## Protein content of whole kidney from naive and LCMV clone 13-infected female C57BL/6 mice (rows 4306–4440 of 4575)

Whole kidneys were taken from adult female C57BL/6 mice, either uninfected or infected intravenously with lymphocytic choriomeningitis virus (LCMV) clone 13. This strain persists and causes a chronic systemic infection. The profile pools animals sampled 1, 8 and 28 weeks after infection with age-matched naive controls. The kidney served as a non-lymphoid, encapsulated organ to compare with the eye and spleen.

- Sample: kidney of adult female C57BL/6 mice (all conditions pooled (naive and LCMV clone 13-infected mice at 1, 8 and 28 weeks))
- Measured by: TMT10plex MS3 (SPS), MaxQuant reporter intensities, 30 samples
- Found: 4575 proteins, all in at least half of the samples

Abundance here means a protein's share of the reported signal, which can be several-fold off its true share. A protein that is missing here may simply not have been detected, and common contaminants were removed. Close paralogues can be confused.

{"rank": 4306, "gene": "P01630", "protein_id": "P01630", "protein": "Ig kappa chain V-II region 7S34.1", "amount (ppm)": 1.9, "detected_in": "20/30"}
{"rank": 4307, "gene": "Nudcd1", "protein_id": "Q6PIP5", "protein": "NudC domain-containing protein 1", "amount (ppm)": 1.9, "detected_in": "29/30"}
{"rank": 4308, "gene": "D2hgdh", "protein_id": "Q8CIM3", "protein": "D-2-hydroxyglutarate dehydrogenase, mitochondrial", "amount (ppm)": 1.9, "detected_in": "20/30"}
{"rank": 4309, "gene": "Cmah", "protein_id": "Q61419", "protein": "Cytidine monophosphate-N-acetylneuraminic acid hydroxylase", "amount (ppm)": 1.9, "detected_in": "20/30"}
{"rank": 4310, "gene": "Tbc1d17", "protein_id": "Q8BYH7", "protein": "TBC1 domain family member 17", "amount (ppm)": 1.9, "detected_in": "20/30"}
{"rank": 4311, "gene": "Exog", "protein_id": "Q8C163", "protein": "Nuclease EXOG, mitochondrial", "amount (ppm)": 1.9, "detected_in": "20/30"}
{"rank": 4312, "gene": "Maea", "protein_id": "Q4VC33", "protein": "E3 ubiquitin-protein transferase MAEA", "amount (ppm)": 1.9, "detected_in": "30/30"}
{"rank": 4313, "gene": "Pcmtd2", "protein_id": "Q8BHD8", "protein": "Protein-L-isoaspartate O-methyltransferase domain-containing protein 2", "amount (ppm)": 1.9, "detected_in": "18/30"}
{"rank": 4314, "gene": "Rnf121", "protein_id": "Q8R1Z9", "protein": "E3 ubiquitin ligase Rnf121", "amount (ppm)": 1.9, "detected_in": "25/30"}
{"rank": 4315, "gene": "Psme3ip1", "protein_id": "Q91WE2", "protein": "PSME3-interacting protein", "amount (ppm)": 1.9, "detected_in": "24/30"}
{"rank": 4316, "gene": "Cops7b", "protein_id": "Q8BV13", "protein": "COP9 signalosome complex subunit 7b", "amount (ppm)": 1.8, "detected_in": "16/30"}
{"rank": 4317, "gene": "Pgs1", "protein_id": "Q8BHF7", "protein": "CDP-diacylglycerol--glycerol-3-phosphate 3-phosphatidyltransferase, mitochondrial", "amount (ppm)": 1.8, "detected_in": "20/30"}
{"rank": 4318, "gene": "Pum2", "protein_id": "Q80U58", "protein": "Pumilio homolog 2", "amount (ppm)": 1.8, "detected_in": "20/30"}
{"rank": 4319, "gene": "C8b", "protein_id": "Q8BH35", "protein": "Complement component C8 beta chain", "amount (ppm)": 1.8, "detected_in": "20/30"}
{"rank": 4320, "gene": "Ripor1", "protein_id": "Q68FE6", "protein": "Rho family-interacting cell polarization regulator 1", "amount (ppm)": 1.8, "detected_in": "30/30"}
{"rank": 4321, "gene": "Tspan15", "protein_id": "F7BWT7", "protein": "Tetraspanin-15", "amount (ppm)": 1.8, "detected_in": "26/30"}
{"rank": 4322, "gene": "Ifih1", "protein_id": "Q8R5F7", "protein": "Interferon-induced helicase C domain-containing protein 1", "amount (ppm)": 1.8, "detected_in": "18/30"}
{"rank": 4323, "gene": "Basp1", "protein_id": "Q91XV3", "protein": "Brain acid soluble protein 1", "amount (ppm)": 1.8, "detected_in": "20/30"}
{"rank": 4324, "gene": "Rhob", "protein_id": "P62746", "protein": "Rho-related GTP-binding protein RhoB", "amount (ppm)": 1.8, "detected_in": "20/30"}
{"rank": 4325, "gene": "Cdc40", "protein_id": "Q9DC48", "protein": "Pre-mRNA-processing factor 17", "amount (ppm)": 1.8, "detected_in": "20/30"}
{"rank": 4326, "gene": "Sdsl", "protein_id": "Q8R238", "protein": "Serine dehydratase-like", "amount (ppm)": 1.8, "detected_in": "23/30"}
{"rank": 4327, "gene": "Agap1", "protein_id": "Q8BXK8", "protein": "Arf-GAP with GTPase, ANK repeat and PH domain-containing protein 1", "amount (ppm)": 1.8, "detected_in": "20/30"}
{"rank": 4328, "gene": "Kif3a", "protein_id": "P28741", "protein": "Kinesin-like protein KIF3A", "amount (ppm)": 1.8, "detected_in": "29/30"}
{"rank": 4329, "gene": "Slc25a30/Slc25a14", "protein_id": "Q9CR58", "protein": "Kidney mitochondrial carrier protein 1", "amount (ppm)": 1.8, "detected_in": "22/30"}
{"rank": 4330, "gene": "Qtrt1", "protein_id": "Q9JMA2", "protein": "Queuine tRNA-ribosyltransferase catalytic subunit 1", "amount (ppm)": 1.8, "detected_in": "26/30"}
{"rank": 4331, "gene": "Cyp2e1", "protein_id": "Q05421", "protein": "Cytochrome P450 2E1", "amount (ppm)": 1.8, "detected_in": "20/30"}
{"rank": 4332, "gene": "Adgrg1", "protein_id": "Q8K209", "protein": "Adhesion G-protein coupled receptor G1", "amount (ppm)": 1.8, "detected_in": "20/30"}
{"rank": 4333, "gene": "Zbtb20", "protein_id": "Q8K0L9", "protein": "Zinc finger and BTB domain-containing protein 20", "amount (ppm)": 1.8, "detected_in": "23/30"}
{"rank": 4334, "gene": "Xpc", "protein_id": "P51612", "protein": "DNA repair protein complementing XP-C cells homolog", "amount (ppm)": 1.8, "detected_in": "20/30"}
{"rank": 4335, "gene": "Srpk2", "protein_id": "O54781", "protein": "SRSF protein kinase 2", "amount (ppm)": 1.8, "detected_in": "20/30"}
{"rank": 4336, "gene": "Wdr45b", "protein_id": "Q9CR39", "protein": "WD repeat domain phosphoinositide-interacting protein 3", "amount (ppm)": 1.7, "detected_in": "20/30"}
{"rank": 4337, "gene": "Rhpn2", "protein_id": "Q8BWR8", "protein": "Rhophilin-2", "amount (ppm)": 1.7, "detected_in": "30/30"}
{"rank": 4338, "gene": "F10", "protein_id": "O88947", "protein": "Coagulation factor X", "amount (ppm)": 1.7, "detected_in": "30/30"}
{"rank": 4339, "gene": "Tbl3", "protein_id": "Q8C4J7", "protein": "Transducin beta-like protein 3", "amount (ppm)": 1.7, "detected_in": "25/30"}
{"rank": 4340, "gene": "Mertk/Axl", "protein_id": "Q60805", "protein": "Tyrosine-protein kinase Mer", "amount (ppm)": 1.7, "detected_in": "20/30"}
{"rank": 4341, "gene": "Extl2", "protein_id": "Q9ES89", "protein": "Exostosin-like 2", "amount (ppm)": 1.7, "detected_in": "20/30"}
{"rank": 4342, "gene": "Homer3", "protein_id": "Q99JP6", "protein": "Homer protein homolog 3", "amount (ppm)": 1.7, "detected_in": "20/30"}
{"rank": 4343, "gene": "Zyg11b", "protein_id": "Q3UFS0", "protein": "Protein zyg-11 homolog B", "amount (ppm)": 1.7, "detected_in": "20/30"}
{"rank": 4344, "gene": "Exosc4", "protein_id": "Q921I9", "protein": "Exosome complex component RRP41", "amount (ppm)": 1.7, "detected_in": "20/30"}
{"rank": 4345, "gene": "Exoc6b", "protein_id": "A6H5Z3", "protein": "Exocyst complex component 6B", "amount (ppm)": 1.7, "detected_in": "20/30"}
{"rank": 4346, "gene": "Sil1", "protein_id": "Q9EPK6", "protein": "Nucleotide exchange factor SIL1", "amount (ppm)": 1.7, "detected_in": "29/30"}
{"rank": 4347, "gene": "Rad50", "protein_id": "P70388", "protein": "DNA repair protein RAD50", "amount (ppm)": 1.7, "detected_in": "20/30"}
{"rank": 4348, "gene": "Cpb2", "protein_id": "Q9JHH6", "protein": "Carboxypeptidase B2", "amount (ppm)": 1.7, "detected_in": "20/30"}
{"rank": 4349, "gene": "Lzts3", "protein_id": "A2AHG0", "protein": "Leucine zipper putative tumor suppressor 3", "amount (ppm)": 1.7, "detected_in": "20/30"}
{"rank": 4350, "gene": "Smg6", "protein_id": "P61406", "protein": "Telomerase-binding protein EST1A", "amount (ppm)": 1.7, "detected_in": "20/30"}
{"rank": 4351, "gene": "Znf185", "protein_id": "Q62394", "protein": "Zinc finger protein 185", "amount (ppm)": 1.7, "detected_in": "20/30"}
{"rank": 4352, "gene": "Slc17a1", "protein_id": "Q61983", "protein": "Sodium-dependent phosphate transport protein 1", "amount (ppm)": 1.7, "detected_in": "20/30"}
{"rank": 4353, "gene": "Dapk2", "protein_id": "Q8VDF3", "protein": "Death-associated protein kinase 2", "amount (ppm)": 1.7, "detected_in": "19/30"}
{"rank": 4354, "gene": "Wdr18", "protein_id": "Q4VBE8", "protein": "WD repeat-containing protein 18", "amount (ppm)": 1.7, "detected_in": "20/30"}
{"rank": 4355, "gene": "Fndc3b", "protein_id": "Q6NWW9", "protein": "Fibronectin type III domain-containing protein 3B", "amount (ppm)": 1.7, "detected_in": "21/30"}
{"rank": 4356, "gene": "Arhgap32", "protein_id": "Q811P8", "protein": "Rho GTPase-activating protein 32", "amount (ppm)": 1.7, "detected_in": "20/30"}
{"rank": 4357, "gene": "Amfr", "protein_id": "Q9R049", "protein": "E3 ubiquitin-protein ligase AMFR", "amount (ppm)": 1.6, "detected_in": "22/30"}
{"rank": 4358, "gene": "Ube2r2", "protein_id": "Q6ZWZ2", "protein": "Ubiquitin-conjugating enzyme E2 R2", "amount (ppm)": 1.6, "detected_in": "20/30"}
{"rank": 4359, "gene": "Map4k3", "protein_id": "Q99JP0", "protein": "Mitogen-activated protein kinase kinase kinase kinase 3", "amount (ppm)": 1.6, "detected_in": "20/30"}
{"rank": 4360, "gene": "Slc25a40", "protein_id": "Q8BGP6", "protein": "Mitochondrial glutathione transporter SLC25A40", "amount (ppm)": 1.6, "detected_in": "20/30"}
{"rank": 4361, "gene": "Exoc3l4", "protein_id": "Q6DIA2", "protein": "Exocyst complex component 3-like protein 4", "amount (ppm)": 1.6, "detected_in": "19/30"}
{"rank": 4362, "gene": "Ascc1", "protein_id": "Q9D8Z1", "protein": "Activating signal cointegrator 1 complex subunit 1", "amount (ppm)": 1.6, "detected_in": "20/30"}
{"rank": 4363, "gene": "Abhd2", "protein_id": "Q9QXM0", "protein": "Monoacylglycerol lipase ABHD2", "amount (ppm)": 1.6, "detected_in": "28/30"}
{"rank": 4364, "gene": "Slc12a4", "protein_id": "Q9JIS8", "protein": "Solute carrier family 12 member 4", "amount (ppm)": 1.6, "detected_in": "30/30"}
{"rank": 4365, "gene": "Arap1", "protein_id": "Q4LDD4", "protein": "Arf-GAP with Rho-GAP domain, ANK repeat and PH domain-containing protein 1", "amount (ppm)": 1.6, "detected_in": "25/30"}
{"rank": 4366, "gene": "Rnf181", "protein_id": "Q9CY62", "protein": "E3 ubiquitin-protein ligase RNF181", "amount (ppm)": 1.6, "detected_in": "18/30"}
{"rank": 4367, "gene": "Cadm1", "protein_id": "Q8R5M8", "protein": "Cell adhesion molecule 1", "amount (ppm)": 1.6, "detected_in": "29/30"}
{"rank": 4368, "gene": "Sp110", "protein_id": "Q8BVK9", "protein": "Sp110 nuclear body protein", "amount (ppm)": 1.6, "detected_in": "20/30"}
{"rank": 4369, "gene": "Cyld", "protein_id": "Q80TQ2", "protein": "Ubiquitin carboxyl-terminal hydrolase CYLD", "amount (ppm)": 1.6, "detected_in": "20/30"}
{"rank": 4370, "gene": "Cav2", "protein_id": "Q9WVC3", "protein": "Caveolin-2", "amount (ppm)": 1.6, "detected_in": "20/30"}
{"rank": 4371, "gene": "Fhip2a", "protein_id": "Q8CDM8", "protein": "FHF complex subunit HOOK interacting protein 2A", "amount (ppm)": 1.6, "detected_in": "20/30"}
{"rank": 4372, "gene": "Ltbp4", "protein_id": "Q8K4G1", "protein": "Latent-transforming growth factor beta-binding protein 4", "amount (ppm)": 1.6, "detected_in": "19/30"}
{"rank": 4373, "gene": "Ckm", "protein_id": "P07310", "protein": "Creatine kinase M-type", "amount (ppm)": 1.5, "detected_in": "20/30"}
{"rank": 4374, "gene": "Cygb", "protein_id": "Q9CX80", "protein": "Cytoglobin", "amount (ppm)": 1.5, "detected_in": "20/30"}
{"rank": 4375, "gene": "Dhx36", "protein_id": "Q8VHK9", "protein": "ATP-dependent DNA/RNA helicase DHX36", "amount (ppm)": 1.5, "detected_in": "30/30"}
{"rank": 4376, "gene": "Larp4b", "protein_id": "Q6A0A2", "protein": "La-related protein 4B", "amount (ppm)": 1.5, "detected_in": "20/30"}
{"rank": 4377, "gene": "Nudt6", "protein_id": "Q8CH40", "protein": "Nucleoside diphosphate-linked moiety X motif 6", "amount (ppm)": 1.5, "detected_in": "20/30"}
{"rank": 4378, "gene": "Nipbl", "protein_id": "Q6KCD5", "protein": "Nipped-B-like protein", "amount (ppm)": 1.5, "detected_in": "29/30"}
{"rank": 4379, "gene": "Pum3", "protein_id": "Q8BKS9", "protein": "Pumilio homolog 3", "amount (ppm)": 1.5, "detected_in": "30/30"}
{"rank": 4380, "gene": "Rngtt", "protein_id": "O55236", "protein": "mRNA-capping enzyme", "amount (ppm)": 1.5, "detected_in": "20/30"}
{"rank": 4381, "gene": "Crbn", "protein_id": "Q8C7D2", "protein": "Protein cereblon", "amount (ppm)": 1.5, "detected_in": "20/30"}
{"rank": 4382, "gene": "Slc22a23", "protein_id": "Q3UHH2", "protein": "Solute carrier family 22 member 23", "amount (ppm)": 1.5, "detected_in": "20/30"}
{"rank": 4383, "gene": "Gtpbp3", "protein_id": "Q923K4", "protein": "5-taurinomethyluridine-[tRNA] synthase subunit GTPB3, mitochondrial", "amount (ppm)": 1.5, "detected_in": "30/30"}
{"rank": 4384, "gene": "Chac2", "protein_id": "Q9CQG1", "protein": "Putative glutathione-specific gamma-glutamylcyclotransferase 2", "amount (ppm)": 1.5, "detected_in": "20/30"}
{"rank": 4385, "gene": "Ptpn21/Ptpn14", "protein_id": "Q62136", "protein": "Tyrosine-protein phosphatase non-receptor type 21", "amount (ppm)": 1.5, "detected_in": "29/30"}
{"rank": 4386, "gene": "Tjp3", "protein_id": "Q9QXY1", "protein": "Tight junction protein ZO-3", "amount (ppm)": 1.5, "detected_in": "20/30"}
{"rank": 4387, "gene": "Arhgef28", "protein_id": "P97433", "protein": "Rho guanine nucleotide exchange factor 28", "amount (ppm)": 1.5, "detected_in": "30/30"}
{"rank": 4388, "gene": "Eloa", "protein_id": "Q8CB77", "protein": "Elongin-A", "amount (ppm)": 1.5, "detected_in": "29/30"}
{"rank": 4389, "gene": "Ghr", "protein_id": "P16882", "protein": "Growth hormone receptor", "amount (ppm)": 1.5, "detected_in": "20/30"}
{"rank": 4390, "gene": "Ncald", "protein_id": "Q91X97", "protein": "Neurocalcin-delta", "amount (ppm)": 1.5, "detected_in": "20/30"}
{"rank": 4391, "gene": "Wdr41", "protein_id": "Q3UDP0", "protein": "WD repeat-containing protein 41", "amount (ppm)": 1.5, "detected_in": "20/30"}
{"rank": 4392, "gene": "Vldlr", "protein_id": "P98156", "protein": "Very low-density lipoprotein receptor", "amount (ppm)": 1.5, "detected_in": "20/30"}
{"rank": 4393, "gene": "Sirt1", "protein_id": "Q923E4", "protein": "NAD-dependent protein deacetylase sirtuin-1", "amount (ppm)": 1.5, "detected_in": "20/30"}
{"rank": 4394, "gene": "Atp8a1", "protein_id": "P70704", "protein": "Phospholipid-transporting ATPase IA", "amount (ppm)": 1.5, "detected_in": "30/30"}
{"rank": 4395, "gene": "Rbm42", "protein_id": "Q91V81", "protein": "RNA-binding protein 42", "amount (ppm)": 1.5, "detected_in": "29/30"}
{"rank": 4396, "gene": "Bnip1", "protein_id": "Q6QD59", "protein": "Vesicle transport protein SEC20", "amount (ppm)": 1.5, "detected_in": "20/30"}
{"rank": 4397, "gene": "Rab28", "protein_id": "Q99KL7", "protein": "Ras-related protein Rab-28", "amount (ppm)": 1.5, "detected_in": "20/30"}
{"rank": 4398, "gene": "Rgs6", "protein_id": "Q9Z2H2", "protein": "Regulator of G-protein signaling 6", "amount (ppm)": 1.5, "detected_in": "20/30"}
{"rank": 4399, "gene": "Cwc22", "protein_id": "Q8C5N3", "protein": "Pre-mRNA-splicing factor CWC22 homolog", "amount (ppm)": 1.5, "detected_in": "20/30"}
{"rank": 4400, "gene": "Nmd3", "protein_id": "Q99L48", "protein": "60S ribosomal export protein NMD3", "amount (ppm)": 1.5, "detected_in": "30/30"}
{"rank": 4401, "gene": "Adgre5", "protein_id": "Q9Z0M6", "protein": "Adhesion G protein-coupled receptor E5", "amount (ppm)": 1.5, "detected_in": "28/30"}
{"rank": 4402, "gene": "Tanc2", "protein_id": "A2A690", "protein": "Protein TANC2", "amount (ppm)": 1.5, "detected_in": "17/30"}
{"rank": 4403, "gene": "Map3k2", "protein_id": "Q61083", "protein": "Mitogen-activated protein kinase kinase kinase 2", "amount (ppm)": 1.4, "detected_in": "20/30"}
{"rank": 4404, "gene": "Dcun1d2", "protein_id": "Q8BZJ7", "protein": "DCN1-like protein 2", "amount (ppm)": 1.4, "detected_in": "20/30"}
{"rank": 4405, "gene": "Lsm3", "protein_id": "P62311", "protein": "U6 snRNA-associated Sm-like protein LSm3", "amount (ppm)": 1.4, "detected_in": "20/30"}
{"rank": 4406, "gene": "Msto1", "protein_id": "Q2YDW2", "protein": "Protein misato homolog 1", "amount (ppm)": 1.4, "detected_in": "19/30"}
{"rank": 4407, "gene": "Dus2", "protein_id": "Q9D7B1", "protein": "tRNA-dihydrouridine(20) synthase [NAD(P)+]-like", "amount (ppm)": 1.4, "detected_in": "20/30"}
{"rank": 4408, "gene": "Cckar", "protein_id": "O08786", "protein": "Cholecystokinin receptor type A", "amount (ppm)": 1.4, "detected_in": "20/30"}
{"rank": 4409, "gene": "Tmem168", "protein_id": "Q91VX9", "protein": "Transmembrane protein 168", "amount (ppm)": 1.4, "detected_in": "20/30"}
{"rank": 4410, "gene": "Epn2", "protein_id": "Q8CHU3", "protein": "Epsin-2", "amount (ppm)": 1.4, "detected_in": "15/30"}
{"rank": 4411, "gene": "Kank4", "protein_id": "Q6P9J5", "protein": "KN motif and ankyrin repeat domain-containing protein 4", "amount (ppm)": 1.4, "detected_in": "19/30"}
{"rank": 4412, "gene": "Etnk1", "protein_id": "Q9D4V0", "protein": "Ethanolamine kinase 1", "amount (ppm)": 1.4, "detected_in": "17/30"}
{"rank": 4413, "gene": "Ddx50", "protein_id": "Q99MJ9", "protein": "ATP-dependent RNA helicase DDX50", "amount (ppm)": 1.4, "detected_in": "20/30"}
{"rank": 4414, "gene": "Mcm2", "protein_id": "P97310", "protein": "DNA replication licensing factor MCM2", "amount (ppm)": 1.4, "detected_in": "20/30"}
{"rank": 4415, "gene": "Eif2b2", "protein_id": "Q99LD9", "protein": "Translation initiation factor eIF2B subunit beta", "amount (ppm)": 1.4, "detected_in": "30/30"}
{"rank": 4416, "gene": "Ankrd13a", "protein_id": "Q80UP5", "protein": "Ankyrin repeat domain-containing protein 13A", "amount (ppm)": 1.4, "detected_in": "30/30"}
{"rank": 4417, "gene": "Prmt3", "protein_id": "Q922H1", "protein": "Protein arginine N-methyltransferase 3", "amount (ppm)": 1.4, "detected_in": "20/30"}
{"rank": 4418, "gene": "Rbck1", "protein_id": "Q9WUB0", "protein": "RanBP-type and C3HC4-type zinc finger-containing protein 1", "amount (ppm)": 1.4, "detected_in": "20/30"}
{"rank": 4419, "gene": "Ugt1a1", "protein_id": "Q63886", "protein": "UDP-glucuronosyltransferase 1A1", "amount (ppm)": 1.4, "detected_in": "20/30"}
{"rank": 4420, "gene": "Bloc1s5", "protein_id": "Q8R015", "protein": "Biogenesis of lysosome-related organelles complex 1 subunit 5", "amount (ppm)": 1.4, "detected_in": "18/30"}
{"rank": 4421, "gene": "Ubac2", "protein_id": "Q8R1K1", "protein": "Ubiquitin-associated domain-containing protein 2", "amount (ppm)": 1.4, "detected_in": "20/30"}
{"rank": 4422, "gene": "Ppp1r18", "protein_id": "Q8BQ30", "protein": "Phostensin", "amount (ppm)": 1.4, "detected_in": "20/30"}
{"rank": 4423, "gene": "Git2", "protein_id": "Q9JLQ2", "protein": "ARF GTPase-activating protein GIT2", "amount (ppm)": 1.4, "detected_in": "19/30"}
{"rank": 4424, "gene": "Pdlim3", "protein_id": "O70209", "protein": "PDZ and LIM domain protein 3", "amount (ppm)": 1.4, "detected_in": "30/30"}
{"rank": 4425, "gene": "Glrx2", "protein_id": "Q923X4", "protein": "Glutaredoxin-2, mitochondrial", "amount (ppm)": 1.4, "detected_in": "20/30"}
{"rank": 4426, "gene": "Rab3il1", "protein_id": "Q8VDV3", "protein": "Guanine nucleotide exchange factor for Rab-3A", "amount (ppm)": 1.3, "detected_in": "20/30"}
{"rank": 4427, "gene": "Ahctf1", "protein_id": "Q8CJF7", "protein": "Protein ELYS", "amount (ppm)": 1.3, "detected_in": "19/30"}
{"rank": 4428, "gene": "Ppp1r37", "protein_id": "Q8BKR5", "protein": "Protein phosphatase 1 regulatory subunit 37", "amount (ppm)": 1.3, "detected_in": "20/30"}
{"rank": 4429, "gene": "Clcn3", "protein_id": "P51791", "protein": "H(+)/Cl(-) exchange transporter 3", "amount (ppm)": 1.3, "detected_in": "20/30"}
{"rank": 4430, "gene": "Ubr3", "protein_id": "Q5U430", "protein": "E3 ubiquitin-protein ligase UBR3", "amount (ppm)": 1.3, "detected_in": "23/30"}
{"rank": 4431, "gene": "St6galnac2", "protein_id": "P70277", "protein": "Alpha-N-acetylgalactosaminide alpha-2,6-sialyltransferase 2", "amount (ppm)": 1.3, "detected_in": "20/30"}
{"rank": 4432, "gene": "Fam91a1", "protein_id": "Q3UVG3", "protein": "Protein FAM91A1", "amount (ppm)": 1.3, "detected_in": "17/30"}
{"rank": 4433, "gene": "Kdm1b", "protein_id": "Q8CIG3", "protein": "Lysine-specific histone demethylase 1B", "amount (ppm)": 1.3, "detected_in": "17/30"}
{"rank": 4434, "gene": "Fbxw11", "protein_id": "Q5SRY7", "protein": "F-box/WD repeat-containing protein 11", "amount (ppm)": 1.3, "detected_in": "20/30"}
{"rank": 4435, "gene": "Chd2", "protein_id": "E9PZM4", "protein": "Chromodomain-helicase-DNA-binding protein 2", "amount (ppm)": 1.3, "detected_in": "20/30"}
{"rank": 4436, "gene": "Rftn1", "protein_id": "Q6A0D4", "protein": "Raftlin", "amount (ppm)": 1.3, "detected_in": "20/30"}
{"rank": 4437, "gene": "Ciao2a", "protein_id": "Q9DCL2", "protein": "Cytosolic iron-sulfur assembly component 2A", "amount (ppm)": 1.2, "detected_in": "20/30"}
{"rank": 4438, "gene": "Sh3kbp1", "protein_id": "Q8R550", "protein": "SH3 domain-containing kinase-binding protein 1", "amount (ppm)": 1.2, "detected_in": "20/30"}
{"rank": 4439, "gene": "Scfd2", "protein_id": "Q8BTY8", "protein": "Sec1 family domain-containing protein 2", "amount (ppm)": 1.2, "detected_in": "20/30"}
{"rank": 4440, "gene": "Prkab1", "protein_id": "Q9R078", "protein": "5'-AMP-activated protein kinase subunit beta-1", "amount (ppm)": 1.2, "detected_in": "19/30"}